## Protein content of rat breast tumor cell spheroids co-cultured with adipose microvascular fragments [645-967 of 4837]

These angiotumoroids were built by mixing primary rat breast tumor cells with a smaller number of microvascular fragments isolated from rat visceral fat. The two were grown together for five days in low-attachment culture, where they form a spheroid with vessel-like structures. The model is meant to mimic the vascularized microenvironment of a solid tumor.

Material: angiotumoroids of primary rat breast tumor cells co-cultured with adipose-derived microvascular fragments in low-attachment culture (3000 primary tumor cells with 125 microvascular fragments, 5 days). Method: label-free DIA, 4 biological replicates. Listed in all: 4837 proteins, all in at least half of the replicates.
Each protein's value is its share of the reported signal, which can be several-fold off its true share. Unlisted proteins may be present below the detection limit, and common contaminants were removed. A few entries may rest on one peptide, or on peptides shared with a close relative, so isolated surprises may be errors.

Atp6v1a: 0.026%; Aoc3: 0.026%; Mvp: 0.026%; Itga5: 0.026%; RT1-M3-1: 0.026%; Mfsd1: 0.026%; Pdhx: 0.026%; Cd68: 0.026%; Cyb5a: 0.026%.
Copb2: 0.026%; Fkbp3: 0.026%; Cyb5b: 0.026%; Eif2s1: 0.026%; Uqcrc1: 0.026%; Actr2: 0.026%; Npepps: 0.025%; LOC680512: 0.025%; Uqcrh: 0.025%.
Cnpy2: 0.025%; Eif4e: 0.025%; ENSRNOG00000069381: 0.025%; ENSRNOG00000069906: 0.025%; Rps29: 0.025%; Gpd2: 0.025%; Eif4h: 0.025%; Lasp1: 0.025%; Slc25a20: 0.025%.
Copa: 0.025%; Uap1: 0.025%; Fkbp2: 0.025%; Cyb5r3: 0.025%; Gmfb: 0.025%; Cpt1a: 0.025%; Nars1: 0.025%; Ppp2cb: 0.025%; Psmd2: 0.024%.
Timm50: 0.024%; Ptbp2: 0.024%; Adh5: 0.024%; Arpc5: 0.024%; Snx3: 0.024%; Pitpna: 0.024%; Nceh1: 0.024%; Psmc3: 0.024%; Ttc39b: 0.024%.
Nptn: 0.024%; LOC103694416: 0.024%; Pa2g4: 0.024%; Uso1: 0.024%; Dld: 0.024%; Kpnb1: 0.024%; Dpm1: 0.023%; Tomm20: 0.023%; Dynll2: 0.023%.
Acadvl: 0.023%; Arcn1: 0.023%; Cyp4b1: 0.023%; Echs1: 0.023%; Acot9: 0.023%; Eif1b: 0.023%; Rab21: 0.023%; Arpc1b: 0.023%; Txnl1: 0.023%.
Nipsnap3a: 0.023%; Ass1: 0.023%; Anxa11: 0.023%; Vps35: 0.023%; Sec11a: 0.023%; Sec62: 0.023%; Psmd5: 0.023%; Psme1-ps1: 0.023%; Rab6a: 0.023%.
Tex264: 0.023%; Pdhb: 0.023%; Usp5: 0.023%; Sec13: 0.023%; Pvr: 0.023%; Lap3: 0.023%; Ap1b1: 0.023%; Idh1: 0.022%; Vps29: 0.022%.
Ybx1: 0.022%; Eif3i: 0.022%; Rlc-a: 0.022%; Dpp3: 0.022%; Suclg1: 0.022%; Vapa: 0.022%; Rpl4-ps1: 0.022%; Elob: 0.022%; Fasn: 0.022%.
Gnb1: 0.022%; Atox1: 0.022%; Asah1: 0.022%; Eif3h: 0.022%; Fbln1: 0.022%; Ikbip: 0.022%; Ddb1: 0.022%; Gsr: 0.022%; Dnajb11: 0.022%.
Impa1: 0.022%; H1-1: 0.021%; Psmc4: 0.021%; Gng12: 0.021%; Glmp: 0.021%; Pdcd10: 0.021%; Acp2: 0.021%; Fcer1g: 0.021%; Prdx4: 0.021%.
Pfkl: 0.021%; Vasp: 0.021%; Stfa2l1: 0.021%; Atp5mf: 0.021%; Pdha1l1: 0.021%; Chchd2l3: 0.021%; Lars1: 0.021%; Decr1: 0.021%; Plod1: 0.021%.
Plpp3: 0.021%; Gla: 0.021%; Ddx39b: 0.021%; Gspt1: 0.021%; Zmpste24: 0.021%; Sec24d: 0.021%; Rexo2: 0.021%; Btf3: 0.02%; Pafah1b1: 0.02%.
Caprin1: 0.02%; Esd: 0.02%; Plgrkt: 0.02%; Serpinf1: 0.02%; Inpp1: 0.02%; Ola1: 0.02%; Rtcb: 0.02%; Wars1: 0.02%; Cdc16: 0.02%.
Cnot1: 0.02%; Otub1: 0.02%; Ldhd: 0.02%; Pgm1: 0.02%; Ada: 0.02%; Hnrnpa3: 0.02%; Me2: 0.02%; Ttf2: 0.02%; Dnm2: 0.02%.
Ube2m: 0.02%; Tln1: 0.02%; Sec63: 0.02%; Actr1a: 0.02%; Lsm4: 0.02%; Eif3f: 0.02%; Septin2: 0.02%; Pdcd6: 0.02%; Spcs3: 0.02%.
Niban1: 0.02%; Nit2: 0.02%; Psmd8: 0.019%; Psmc2: 0.019%; Lamtor4: 0.019%; Naa15: 0.019%; Pgm3: 0.019%; Timm8a: 0.019%; Hspb8: 0.019%.
Eif2s2: 0.019%; Psmb9: 0.019%; Micos10: 0.019%; Hnrnpr: 0.019%; Atp6v1b2: 0.019%; Sacm1l: 0.019%; Nsfl1c: 0.019%; Eci2: 0.019%; Ilvbl: 0.019%.
Eif3b: 0.019%; Tuba3a: 0.019%; Psmd6: 0.019%; Plpp1: 0.019%; Spcs2: 0.019%; Myh10: 0.019%; Tfam: 0.019%; Sdcbp: 0.019%; Tardbp: 0.019%.
Fbl: 0.019%; Vapb: 0.019%; Afg3l2: 0.019%; Arpc4: 0.019%; Glrx3: 0.019%; Aars1: 0.019%; Alg5: 0.019%; Psmd1: 0.018%; Eprs1: 0.018%.
Sucla2: 0.018%; Acp1: 0.018%; Mars1: 0.018%; Idh3g: 0.018%; Hnrnpa2b1: 0.018%; Mat2a: 0.018%; Magt1: 0.018%; Cnbp: 0.018%; Pmm2: 0.018%.
Pdlim1: 0.018%; Eif3l: 0.018%; Paics: 0.018%; Itga2: 0.018%; Aifm1: 0.018%; Psmc6: 0.018%; Vps26a: 0.018%; Rheb: 0.018%; Mesd: 0.018%.
Pfdn5: 0.018%; Hexb: 0.018%; Txndc12: 0.018%; Fdps: 0.018%; Ppa1: 0.018%; Psmc5: 0.018%; Ube2i: 0.018%; Ssr3: 0.018%; Lmna: 0.018%.
Nos2: 0.018%; Nit1: 0.018%; Emb: 0.018%; Ehd4: 0.018%; Rab18: 0.018%; Hnrnpu: 0.018%; Psmb8: 0.018%; Sh3bgrl: 0.018%; Rbms2: 0.018%.
Uqcrb: 0.018%; Capza1: 0.018%; ENSRNOG00000064024: 0.018%; Ccl2: 0.018%; Ppp1cb: 0.018%; Ncstn: 0.018%; Hint2: 0.018%; Mrpl12: 0.018%; Rpl26-ps9: 0.018%.
Psmd7: 0.017%; Eif4g1: 0.017%; Gpx1: 0.017%; P4ha1: 0.017%; Cdv3: 0.017%; Copz1: 0.017%; Psmd4: 0.017%; Atl3: 0.017%; Vamp8: 0.017%.
Plbd2: 0.017%; Man2b1: 0.017%; Aldh4a1: 0.017%; Rbpj: 0.017%; Igf2r: 0.017%; Septin9: 0.017%; Chchd3: 0.017%; Clic4: 0.017%; Twf1: 0.017%.
Esyt1: 0.017%; Lum: 0.017%; Fuca1: 0.017%; Psmb5: 0.017%; Tars1: 0.017%; Aldh6a1: 0.017%; Plaa: 0.017%; Stt3b: 0.017%; Rpl35a: 0.017%.
Gstk1: 0.017%; G3bp1: 0.017%; Srp68: 0.017%; Arl1: 0.017%; Mpc2: 0.017%; Ncf2: 0.017%; AABR07006081.1: 0.017%; Arsa: 0.017%; Arl6ip1: 0.017%.
Gpx8: 0.017%; Hpcal1: 0.017%; Ppp4c: 0.016%; Kdsr: 0.016%; Ddrgk1: 0.016%; Ppp1ca: 0.016%; Rad23b: 0.016%; Ap2b1: 0.016%; Ndufab1: 0.016%.
Zyx: 0.016%; Rap1a: 0.016%; Dnpep: 0.016%; Uqcrfs1: 0.016%; Skic8: 0.016%; LOC100360940: 0.016%; Eea1: 0.016%; Pfdn2: 0.016%; Pafah1b3: 0.016%.
Csnk2b: 0.016%; Suclg2: 0.016%; Basp1: 0.016%; Rragc: 0.016%; Dync1i2: 0.016%; Immt: 0.016%; Vps18: 0.016%; Dars1: 0.016%; Picalm: 0.016%.
Sdf2l1: 0.016%; Mrpl18: 0.016%; Enpp3: 0.016%; Ostf1: 0.016%; Sec16a: 0.016%; Tmem258b: 0.016%; Pmpcb: 0.016%; Zc3h12a: 0.016%; Sts: 0.016%.
Lnpep: 0.016%; Cmpk1: 0.016%; Scp2: 0.016%; Abracl: 0.016%; Vars1: 0.016%; Ap3d1: 0.016%; Arg1: 0.016%; Ktn1: 0.016%; Usp14: 0.016%.
Pura: 0.016%; Qdpr: 0.016%; Api5: 0.015%; Cox4i1: 0.015%; Icam1: 0.015%; Blmh: 0.015%; RGD1562178: 0.015%; Gstt3: 0.015%.